## ARNTL (BMAL1) chromatin interactome in human LNCaP prostate cancer cells grown in serum

ARNTL, also called BMAL1, is a core circadian clock transcription factor that binds DNA as a partner of CLOCK or NPAS2 and is held in check by PER and CRY proteins. Here, proteins associated with ARNTL on crosslinked chromatin were captured by RIME (rapid immunoprecipitation mass spectrometry of endogenous proteins) from androgen-sensitive LNCaP prostate cancer cells in ordinary serum-containing medium. The results are compared against a non-specific IgG pull-down from the same cells.

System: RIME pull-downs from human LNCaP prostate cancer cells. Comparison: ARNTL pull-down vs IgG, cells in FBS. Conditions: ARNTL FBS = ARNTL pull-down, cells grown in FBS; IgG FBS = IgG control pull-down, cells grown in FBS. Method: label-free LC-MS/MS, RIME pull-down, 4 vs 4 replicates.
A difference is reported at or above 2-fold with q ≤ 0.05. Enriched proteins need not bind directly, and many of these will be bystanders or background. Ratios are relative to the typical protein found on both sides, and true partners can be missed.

Of 2133 proteins tested, 278 were enriched.

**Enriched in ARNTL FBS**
• BMAL1; 720x, 4/4 agree, q=2e-06
• ILKAP; 220x, 4/4 agree, q=4e-06
• MTCL2; 140x, 4/4 agree, q=7e-08
• NVL; 94x, 4/4 agree, q=2e-08
• CSNK1D; 81x, 4/4 agree, q=2e-07
• LRCH3; 58x, 4/4 agree, q=1e-06
• RALGAPB; 49x, 4/4 agree, q=3e-07
• AHCTF1; 45x, 4/4 agree, q=1e-05
• GSS; 42x, 4/4 agree, q=1e-06
• DKC1; 29x, 4/4 agree, q=5e-06
• CRACR2B; 25x, 4/4 agree, q=1e-05
• RNF40; 24x, 4/4 agree, q=5e-05
• ATAD3A; 24x, 4/4 agree, q=7e-08
• REPS1; 24x, 4/4 agree, q=4e-07
• DCTN3; 20x, 4/4 agree, q=8e-07
• PRUNE2; 18x, 4/4 agree, q=0.0001
• POM121C; 13x, 4/4 agree, q=0.0004
• RBM12; 13x, 4/4 agree, q=5e-07
• ATAD3B; 12x, 4/4 agree, q=8e-07
• RIPOR2; 12x, 4/4 agree, q=1e-05
• SQSTM1; 10x, 4/4 agree, q=6e-06
• NUP188; 10x, 4/4 agree, q=0.0002
• NUP153; 9.9x, 4/4 agree, q=0.0003
• DCTN2; 9.8x, 4/4 agree, q=2e-06
• RNF20; 9.8x, 4/4 agree, q=0.0004
• DHX9; 9x, 4/4 agree, q=3e-07
• POLD1; 8.6x, 4/4 agree, q=4e-05
• DOCK7; 8.4x, 4/4 agree, q=5e-06
• NELFE; 8.1x, 4/4 agree, q=0.0006
• LEMD3; 7.6x, 4/4 agree, q=8e-05
• SF3B4; 6.8x, 4/4 agree, q=3e-07
• DNMT1; 6.7x, 4/4 agree, q=0.001
• SUPT5H; 6.6x, 4/4 agree, q=0.0001
• DIDO1; 6.5x, 4/4 agree, q=3e-05
• SF3B2; 6.3x, 4/4 agree, q=3e-05
• CDC27; 5.8x, 4/4 agree, q=5e-05
• ATRX; 5.8x, 4/4 agree, q=0.0001
• PFKP; 5.6x, 4/4 agree, q=3e-07
• XAB2; 5.6x, 4/4 agree, q=0.001
• RFC1; 5.6x, 4/4 agree, q=2e-06
• NUP133; 5.4x, 4/4 agree, q=0.0001
• NUP160; 5.4x, 4/4 agree, q=0.0001
• ZC3H4; 5.4x, 4/4 agree, q=2e-05
• KIF4A; 5.3x, 4/4 agree, q=0.0004
• DCTN1; 5.3x, 4/4 agree, q=6e-06
• AR; 5.2x, 4/4 agree, q=1e-05
• TMEM209; 5.2x, 4/4 agree, q=0.008
• TLE3; 5.2x, 4/4 agree, q=5e-05
• NUP50; 5x, 4/4 agree, q=4e-05
• ANAPC7; 4.9x, 4/4 agree, q=7e-06
• NUP214; 4.8x, 4/4 agree, q=0.0004
• RPA3; 4.8x, 4/4 agree, q=1e-05
• PDS5A; 4.8x, 4/4 agree, q=2e-05
• BAZ1B; 4.7x, 4/4 agree, q=0.0005
• PPM1G; 4.6x, 4/4 agree, q=0.0001
• SF3A2; 4.5x, 4/4 agree, q=0.0007
• WBP11; 4.5x, 4/4 agree, q=3e-05
• SMARCA4; 4.4x, 4/4 agree, q=0.001
• TIMM50; 4.3x, 4/4 agree, q=0.0004
• OGT; 4.2x, 4/4 agree, q=0.002
• NDUFA5; 4.1x, 4/4 agree, q=0.0006
• LIG3; 4x, 4/4 agree, q=0.002
• UCHL5; 3.9x, 4/4 agree, q=4e-05
• EMD; 3.9x, 4/4 agree, q=2e-06
• TBK1; 3.9x, 4/4 agree, q=9e-05
• CTNNBL1; 3.8x, 4/4 agree, q=0.002
• RECQL; 3.7x, 4/4 agree, q=0.0003
• ITPRID2; 3.7x, 4/4 agree, q=2e-06
• ACTR1B; 3.7x, 4/4 agree, q=0.008
• SMAP; 3.7x, 4/4 agree, q=0.003
• NUP85; 3.7x, 4/4 agree, q=0.009
• MLH1; 3.7x, 4/4 agree, q=7e-05
• METTL3; 3.6x, 4/4 agree, q=0.0003
• NXF1; 3.5x, 4/4 agree, q=5e-05
• HCFC1; 3.4x, 4/4 agree, q=0.0001
• ADNP; 3.4x, 4/4 agree, q=0.0007
• ARID1A; 3.3x, 4/4 agree, q=0.005
• MTREX; 3.3x, 4/4 agree, q=0.0004
• NUP107; 3.3x, 4/4 agree, q=0.0005
• RAD21; 3.3x, 4/4 agree, q=0.006
• SNRPA1; 3.2x, 4/4 agree, q=6e-06
• NCOR2; 3.2x, 4/4 agree, q=0.002
• PCM1; 3.1x, 4/4 agree, q=0.006
• NELFB; 3.1x, 4/4 agree, q=0.0003
• RBM10; 3.1x, 4/4 agree, q=2e-05
• NUP35; 3.1x, 4/4 agree, q=0.0003
• CHERP; 3.1x, 4/4 agree, q=0.0003
• CDC5L; 3.1x, 4/4 agree, q=0.005
• NUP98; 3.1x, 4/4 agree, q=0.001
• SUPT16H; 3x, 4/4 agree, q=0.0003
• HLTF; 3x, 4/4 agree, q=0.0002
• INTS1; 3x, 4/4 agree, q=0.002
• DNAJC9; 3x, 4/4 agree, q=0.04
• KPNA6; 3x, 4/4 agree, q=0.003
• TARDBP; 3x, 4/4 agree, q=4e-05
• PFKL; 3x, 4/4 agree, q=0.002
• SF3A3; 3x, 4/4 agree, q=6e-06
• SMPD4; 3x, 4/4 agree, q=0.008
• CHD4; 2.9x, 4/4 agree, q=0.01
• CDC73; 2.9x, 4/4 agree, q=0.0003
• TPR; 2.9x, 4/4 agree, q=0.001
• THUMPD1; 2.9x, 4/4 agree, q=0.0001
• NFIC; 2.9x, 4/4 agree, q=0.0008
• FAM50A; 2.8x, 4/4 agree, q=0.001
• TMPO; 2.8x, 4/4 agree, q=3e-05
• NFIX; 2.8x, 4/4 agree, q=3e-05
• WDHD1; 2.8x, 4/4 agree, q=0.009
• PPP1R8; 2.8x, 4/4 agree, q=0.002
• NDC1; 2.8x, 4/4 agree, q=0.005
• IRF2BP2; 2.8x, 4/4 agree, q=0.001
• WRNIP1; 2.8x, 4/4 agree, q=0.03
• SUMO1; 2.8x, 4/4 agree, q=0.0006
• GATAD2A; 2.8x, 4/4 agree, q=0.001
• ADAR; 2.7x, 4/4 agree, q=3e-05
• NUP37; 2.7x, 4/4 agree, q=0.007
• IRF2BPL; 2.7x, 4/4 agree, q=4e-05
• RANBP2; 2.7x, 4/4 agree, q=0.0005
• AAAS; 2.7x, 4/4 agree, q=0.003
• MRE11; 2.7x, 4/4 agree, q=0.01
• PMS2; 2.7x, 4/4 agree, q=0.004
• CISD3; 2.6x, 2/2 agree, q=0.001
• PCYT1A; 2.6x, 4/4 agree, q=0.0003
• FOXA1; 2.6x, 4/4 agree, q=0.001
• LRCH1; 2.6x, 4/4 agree, q=0.0004
• WDR5; 2.6x, 4/4 agree, q=0.003
• HMGB3; 2.6x, 4/4 agree, q=0.0001
• NUP205; 2.6x, 4/4 agree, q=0.0006
• HMBS; 2.6x, 4/4 agree, q=0.0002
• NOLC1; 2.6x, 4/4 agree, q=0.0009
• RBBP4; 2.6x, 4/4 agree, q=0.002
• BCAS2; 2.5x, 4/4 agree, q=0.002
• TCEA1; 2.5x, 4/4 agree, q=0.0002
• XPO5; 2.5x, 4/4 agree, q=0.01
• CNDP2; 2.5x, 4/4 agree, q=2e-05
• NUP54; 2.5x, 4/4 agree, q=0.004
• PAF1; 2.5x, 4/4 agree, q=0.004
• DDB1; 2.5x, 4/4 agree, q=0.005
• HOXB13; 2.5x, 4/4 agree, q=0.0001
• RANGAP1; 2.5x, 4/4 agree, q=0.0006
• TCOF1; 2.5x, 4/4 agree, q=0.0001
• STAT1; 2.5x, 4/4 agree, q=0.01
• NASP; 2.5x, 4/4 agree, q=0.002
• ACTR1A; 2.4x, 4/4 agree, q=0.0001
• CBX3; 2.4x, 4/4 agree, q=0.0002
• TRIM28; 2.4x, 4/4 agree, q=1e-05
• CDKN2AIP; 2.4x, 4/4 agree, q=0.04
• ACTL6A; 2.4x, 4/4 agree, q=0.02
• DDX42; 2.4x, 4/4 agree, q=4e-05
• MAD1L1; 2.4x, 4/4 agree, q=0.006
• CBX5; 2.4x, 4/4 agree, q=0.0009
• SUGP2; 2.4x, 4/4 agree, q=0.001
• TOP2B; 2.4x, 4/4 agree, q=0.003
• PCNP; 2.4x, 4/4 agree, q=0.002
• PLRG1; 2.4x, 4/4 agree, q=0.0007
• KDM1A; 2.4x, 4/4 agree, q=0.002
• SUPT6H; 2.4x, 4/4 agree, q=0.008
• MTA2; 2.4x, 4/4 agree, q=0.003
• MDC1; 2.4x, 4/4 agree, q=0.003
• MAPK1; 2.4x, 4/4 agree, q=4e-05
• NUP93; 2.4x, 4/4 agree, q=0.001
• SF3B1; 2.4x, 4/4 agree, q=4e-05
• STAT3; 2.3x, 4/4 agree, q=0.004
• MCM5; 2.3x, 4/4 agree, q=2e-05
• ZNF24; 2.3x, 4/4 agree, q=0.004
• TOP2A; 2.3x, 4/4 agree, q=0.01
• SEH1L; 2.3x, 4/4 agree, q=0.02
• SRRT; 2.3x, 4/4 agree, q=0.0004
• NOP56; 2.3x, 4/4 agree, q=0.0009
• NUP43; 2.2x, 4/4 agree, q=0.003
• TBL1XR1; 2.2x, 4/4 agree, q=0.0004
• RBM17; 2.2x, 4/4 agree, q=0.0005
• MTA1; 2.2x, 4/4 agree, q=0.01
• DNAJC8; 2.2x, 4/4 agree, q=0.006
• MCM3; 2.2x, 4/4 agree, q=7e-05
• NKRF; 2.2x, 4/4 agree, q=0.003
• TALDO1; 2.2x, 4/4 agree, q=0.001
• MCMBP; 2.2x, 4/4 agree, q=0.03
• CTR9; 2.2x, 4/4 agree, q=0.005
• RNF213; 2.2x, 4/4 agree, q=0.002
• ANAPC1; 2.2x, 4/4 agree, q=0.001
• NUP155; 2.2x, 4/4 agree, q=0.003
• PHF6; 2.1x, 4/4 agree, q=0.01
• RNMT; 2.1x, 4/4 agree, q=0.002
• CD2BP2; 2.1x, 4/4 agree, q=0.009
• AK2; 2.1x, 4/4 agree, q=0.004
• TOMM40; 2.1x, 4/4 agree, q=0.02
• SF3B5; 2.1x, 4/4 agree, q=0.004
• RBBP7; 2.1x, 4/4 agree, q=0.0008
• DFFA; 2.1x, 4/4 agree, q=0.005
• GTF2F1; 2.1x, 4/4 agree, q=0.05
• SUB1; 2.1x, 4/4 agree, q=0.005
• ZNF207; 2.1x, 4/4 agree, q=0.02
• SMCHD1; 2.1x, 4/4 agree, q=0.0003
• FEN1; 2.1x, 4/4 agree, q=0.0003
• AQR; 2.1x, 4/4 agree, q=0.0003
• INTS3; 2.1x, 4/4 agree, q=0.01
• DR1; 2.1x, 3/3 agree, q=0.007
• RFC4; 2.1x, 4/4 agree, q=0.007
• NUP88; 2.1x, 4/4 agree, q=0.003
• PCNA; 2.1x, 4/4 agree, q=0.0008
• SF3B3; 2.1x, 4/4 agree, q=0.0001
• SCML2; 2.1x, 4/4 agree, q=0.007
• HAT1; 2x, 4/4 agree, q=0.001
• FKBP5; 2x, 4/4 agree, q=0.0001
• PPP1R10; 2x, 4/4 agree, q=0.002
• PDS5B; 2x, 4/4 agree, q=0.003
• CRNKL1; 2x, 4/4 agree, q=0.004
• SMARCE1; 2x, 4/4 agree, q=0.02
• TIMM21; 2x, 4/4 agree, q=0.003
• UBTF; 2x, 4/4 agree, q=0.01

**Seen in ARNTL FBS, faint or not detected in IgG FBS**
• PER2; 4/4 replicates
• VRK2; 4/4 replicates
• RALGAPA1; 4/4 replicates
• PER1; 4/4 replicates
• PUS7; 4/4 replicates
• NHP2; 4/4 replicates
• KMT2D; 4/4 replicates
• CIPC; 4/4 replicates
• CRY2; 4/4 replicates
• BMAL2; 4/4 replicates
• NPAS2; 4/4 replicates
• DMAC2; 4/4 replicates
• PER3; 4/4 replicates
• ANP32E; 4/4 replicates
• RGPD3; 4/4 replicates
• FAM136A; 4/4 replicates
• ATP5PF; 4/4 replicates
• BRAP; 4/4 replicates
• TRAF3; 4/4 replicates
• TRMT5; 4/4 replicates
• SYNRG; 4/4 replicates
• TLE5; 4/4 replicates
• NFRKB; 4/4 replicates
• MED22; 4/4 replicates
• CCDC137; 4/4 replicates
• AAR2; 4/4 replicates
• ZNF687; 4/4 replicates
• INTS6; 4/4 replicates
• POC1B; 4/4 replicates
• NOP10; 4/4 replicates
• ZMYND8; 4/4 replicates
• USP13; 4/4 replicates
• NKIRAS2; 4/4 replicates
• PAPOLA; 4/4 replicates
• COX6C; 4/4 replicates
• MCM3AP; 4/4 replicates
• XPA; 4/4 replicates
• ZNF444; 4/4 replicates
• YY1; 4/4 replicates
• TANK; 4/4 replicates
• REPS2; 4/4 replicates
• CHLSN; 4/4 replicates
• NOSIP; 4/4 replicates
• SPG7; 4/4 replicates
• OCIAD1; 4/4 replicates
• CDC123; 4/4 replicates
• BRD2; 4/4 replicates
• PPP4R3B; 4/4 replicates
• DDX10; 4/4 replicates
• IRF2BP1; 4/4 replicates
• NDUFA2; 4/4 replicates
• BRWD1; 4/4 replicates
• SIN3B; 4/4 replicates
• ACTR8; 4/4 replicates
• PSMF1; 4/4 replicates
• NELFA; 4/4 replicates
• AFTPH; 4/4 replicates
• MCRS1; 4/4 replicates
• LBR; 4/4 replicates
• ZNF592; 4/4 replicates
• SORBS1; 4/4 replicates
• HEATR5B; 4/4 replicates
• NDUFA8; 4/4 replicates
• MKI67; 4/4 replicates
• COA4; 4/4 replicates
• DENND4C; 4/4 replicates
• RNF2; 4/4 replicates
• INO80E; 4/4 replicates

BMAL1 itself is the most enriched protein, and its paralog BMAL2, NPAS2, PER1, PER2, PER3, CRY2 and CIPC were detected only with the ARNTL antibody. Casein kinase I delta, which phosphorylates PER proteins in the clock loop, is also strongly enriched. Because chromatin is crosslinked before capture, some partners may be indirect neighbours on DNA, not direct binders. 